# Negative-mode lipid profile of the thalamus in 3-week-old C57BL/6NCrl mice

Thalami were dissected from PBS-perfused male and female C57BL/6NCrl mice at 3 weeks of age. Lipids from a methanol/MTBE extraction were analysed by reversed-phase LC-MS in negative ion mode.

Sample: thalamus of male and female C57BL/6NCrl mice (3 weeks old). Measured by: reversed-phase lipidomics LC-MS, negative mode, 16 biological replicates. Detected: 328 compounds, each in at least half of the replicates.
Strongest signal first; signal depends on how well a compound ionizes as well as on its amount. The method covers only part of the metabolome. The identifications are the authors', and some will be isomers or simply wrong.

* FA 18:0
* Cer 36:1;O2
* PE 18:0_22:6
* Arachidonic acid
* GlcCer 18:1;O2/24:1
* PE 18:0_20:4
* PE P-40:6 or PE O-40:7
* PI 18:0_20:4
* PS 18:0_22:6
* PC 34:1
* PE P-36:1 or PE O-36:2
* PE P-34:1 or PE O-34:2
* PE P-38:4 or PE O-38:5
* PE P-36:2 or PE O-36:3
* PE O-38:6 or PE P-38:5
* PE O-36:3 or PE P-36:2
* Docosahexaenoic acid
* PS 18:0_18:1
* PE O-38:5 or PE P-38:4
* PE O-36:5 or PE P-36:4
* PE 18:0_18:1
* Cer 38:1;O2
* PE 18:0_22:4
* PE O-38:2 or PE P-38:1
* PE 18:1_18:1
* Cer 42:2;O2
* GlcCer 18:1;O2/22:0
* PE 18:1_20:4
* PI 16:0_18:1
* PI 16:0_20:4
* PE O-40:8 or PE P-40:7
* PE 16:0_18:1
* PE 18:1_22:6
* PI 18:1_20:4
* PS 18:0_20:4
* PC 38:6
* PE O-38:3 or PE P-38:2
* PS 18:1_18:1
* PC 36:4
* PE O-40:6 or PE P-40:5
* FA 20:1
* PC O-34:2
* PG 16:0_18:1
* FA 24:0
* PC 36:2
* PC 38:4
* SM 42:2;O2
* FA 22:4
* PS 22:4_22:6
* PI 18:0_22:6
* PE 18:0_20:1
* PE O-38:1 or PE P-38:0
* PE 18:1_20:1
* PE O-34:1 or PE P-34:0
* Behenic acid
* PE O-40:2 or PE P-40:1
* PI 16:0_16:1
* Nervonic acid
* PI 14:0_16:0
* PE 18:0_22:5
* PE O-40:3 or PE P-40:2
* PI 18:0_22:4
* PE O-34:3 or PE P-34:2
* PE 18:1_22:4
* PE O-36:1 or PE P-36:0
* FA 18:2
* PE O-18:0_20:4
* PE P-38:3 or PE O-38:4
* PC 34:2
* PS 18:0_22:5
* PI 16:0_22:6
* Dihomo-gamma-linolenic acid
* Linoleic acid
* Arachidic acid
* PS 18:0_20:3
* PE P-40:5 or PE O-40:6
* Erucic acid
* PS 22:6_22:6
* SM 38:1;O2
* Palmitoleic acid
* PC O-34:1
* PE 16:0_22:4
* PE O-16:0_20:4
* PE O-18:0_20:1
* PE O-39:7 or PE P-39:6
* PE O-18:0_18:1
* Cer 34:1;O2
* PE O-16:0_18:1
* PS 18:0_20:1
* PG 16:0_16:0
* PS 16:0_18:1
* PE O-40:7 or PE P-40:6
* GlcCer 38:1;O2
* OxPS 18:0_20:5+3O
* SM 36:2;O2
* PE O-42:7 or PE P-42:6
* PG 18:0_20:4
* PE 20:3_20:4
* Margaric acid
* PE O-42:6 or PE P-42:5
* PE O-18:0_22:4
* PE O-36:2 or PE P-36:1
* PE O-32:1 or PE P-32:0
* PE O-42:5 or PE P-42:4
* PC 38:2
* PI 16:0_18:2
* PE 20:1_20:4
* PS 22:0_18:1
* PI 18:0_18:1
* FA 9:0
* PE 18:0_20:2
* PS 15:1_18:1
* Cer 42:1;O2
* FA 26:1
* PE O-40:5 or PE P-40:4
* PS 18:1_20:1
* PE P-40:4 or PE O-40:5
* Pentadecylic acid
* LPC 18:0
* PE O-40:9 or PE P-40:8
* PG 22:6_22:6
* OxPE 18:1_20:3+1O
* Capric acid
* FA 20:2
* Cerotic acid
* PE O-32:2 or PE P-32:1
* PE O-16:0_22:4
* PG 18:0_18:1
* Cer 40:2;O2
* LPE 22:6
* SM 40:1;O2
* PE O-38:4 or PE P-38:3
* PI 16:0_20:1
* PE O-38:7 or PE P-38:6
* PC 38:3
* PS 24:0_18:1
* PS 40:7
* PE O-40:4 or PE P-40:3
* PC 40:4
* PE O-18:0_20:0
* PE 20:4_22:4
* GlcCer 34:2;O2
* FA 23:0
* PE 18:0_24:4
* PE O-42:3 or PE P-42:2
* PE 17:0_22:6
* PG 16:0_20:4
* PE 24:0_18:1
* PE 18:1_22:1
* PE O-40:1 or PE P-40:0
* PE 22:6_24:6
* PS O-19:0_18:1
* PE 18:0_22:1
* PE O-35:2 or PE P-35:1
* PE 18:2_20:4
* FA 22:5
* PS 18:1_22:1
* PE O-42:2 or PE P-42:1
* PE 16:0_16:0
* FA 20:3
* PE O-16:0_20:0
* PE O-18:0_22:1
* PI 16:0_16:0
* PI 17:0_20:4
* PI 18:0_18:2
* PG 18:1_18:1
* PE O-42:8 or PE P-42:7
* PE O-39:5 or PE P-39:4
* PE O-37:5 or PE P-37:4
* PS 17:1_18:1
* PE O-36:4 or PE P-36:3
* FA 24:4
* GlcCer 41:1;O2
* PG 18:0_22:6
* PE 18:1_20:2 or PE 20:1_18:2
* PE 18:0_24:5
* PE O-36:6 or PE P-36:5
* LPE 20:4
* PS 20:4_22:6
* PI 18:1_22:6
* FA 17:1
* PI 14:0_14:0
* PE 17:1_20:4
* PA 16:0_18:1
* PS 18:1_20:3
* EPA
* PE 20:0_20:4
* PG 17:0_18:1
* PE O-18:0_16:0
* PE 18:1_18:3
* SM 36:0;O2
* PE O-37:2 or PE P-37:1
* FA 15:0
* Cer 40:0;O2
* PS 18:1_24:1
* PS 17:0_18:1
* PI 20:1_20:4
* FA 19:0
* PS 16:0_22:5: found in 14 of 16
* Cholesterol sulfate
* PE O-32:3 or PE P-32:2
* LPI 18:0
* FA 25:0
* FA 21:0
* PE 18:1_24:1
* PE P-39:1 or PE O-39:2
* PS 20:4_20:4
* FA 22:2
* PI 18:2_20:4
* FA 11:0
* LPE 22:4
* PE 20:1_20:2 or PE 18:1_22:2
* PG 18:1_20:4
* PE 20:0_22:6
* PE O-18:0_22:0
* PI O-18:0_20:4
* FA 24:2
* PG 16:0_22:6
* PS 22:5_22:6
* PI 18:0_20:2
* PI 16:0_20:0
* FA 19:1
* PE 16:0_16:1
* PI 16:0_20:3
* PE 18:0_20:0
* PG 20:4_22:6
* Cer 34:2;O2
* PE 34:3
* PA 18:0_18:1
* PS 20:1_22:6
* PE O-37:7 or PE P-37:6
* PS O-18:1_22:6 or PS P-18:0_22:6
* PE O-42:4 or PE P-42:3
* PI 16:0_20:5
* PE O-37:3 or PE P-37:2
* PG 18:1_22:6
* SM 42:3;O2
* FA 24:6
* PC O-36:4
* PI 20:4_20:4
* PE O-33:2 or PE P-33:1
* PE 17:1_18:1
* PA 18:0_20:4
* PA 18:1_18:1
* Linolenic acid
* PE O-35:3 or PE P-35:2
* PC O-36:2
* PI 14:0_18:2
* FA 22:3
* PE O-39:1 or PE P-39:0
* PI O-16:0_20:4
* PI O-18:1_20:4 or PI P-18:0_20:4
* Montanic acid
* PI 19:0_20:4
* Physeteric acid
* PS 41:6
* FA 24:5
* PS 16:0_20:4
* PE 19:0_20:4
* PI 20:3_20:4
* PI 20:4_22:6
* PG 18:1_18:2
* FA 36:4
* FA 13:0
* PE O-37:1 or PE P-37:0
* PE 36:0
* PG 20:4_20:4
* PC O-36:5
* PA 16:0_20:4
* PI 18:0_22:5
* PE O-22:2_22:4 or PE P-22:1_22:4
* FA 26:2: found in 15 of 16
* FA 36:0: found in 8 of 16
* FA 21:1
* PE O-17:0_22:6
* Cer 32:1;O2
* PI 36:2
* PE 14:0_22:6
* PI 17:0_22:6
* Cer 34:0;O2
* PI O-16:0_22:6
* PG 22:5_22:6
* FA 28:0: found in 9 of 16
* FA 32:0: found in 8 of 16
* PE O-38:8 or PE P-38:7
* PE 23:0_18:1
* PI 36:3
* LPS 18:0
* FAHFA 18:3/9:0
* PE 38:4
* FA 18:5
* FA 38:0: found in 10 of 16
* PI 34:3
* LPI 20:4
* PG 16:0_17:0
* PI O-18:2_20:4 or PI P-18:1_20:4
* FA 15:1
* PE 34:2
* FA 16:3
* PG 16:1_18:1
* LPS 22:6
* FA 16:2
* LPG 18:1
* PI 18:0_20:1: found in 15 of 16
* PE 38:2
* Cer 33:1;O2
* PE O-16:0_16:1: found in 15 of 16
* PG 22:4_22:6
* PA 18:1_20:4: found in 14 of 16
* SM 41:2: found in 14 of 16
* FA 16:4
* PE 18:1_19:1
* Cer 40:1;O2
* PS O-16:1_18:1 or PS P-16:0_18:1
* GM3 36:1;O2: found in 15 of 16
* SM 37:1;O2
* LPI 16:0
* PS O-16:0_22:6
* PC O-38:5
* LPG 22:6
* LPE 22:5: found in 15 of 16
* PC O-38:4: found in 12 of 16
* FAHFA 18:0/2:0: found in 11 of 16
* PC O-36:3: found in 13 of 16
* FAHFA 9:0/9:0: found in 14 of 16
* FAHFA 16:0/2:0: found in 13 of 16
* FA 18:4: found in 13 of 16
* FAHFA 18:2/9:0

The profile mixes neuronal polyunsaturated PE and PI species, such as PE 18:0_22:6 and PI 18:0_20:4, with myelin-type lipids like hexosylceramide 18:1;O2/24:1 and plasmalogen PE. That mix places the thalamus between grey-matter and brainstem regions.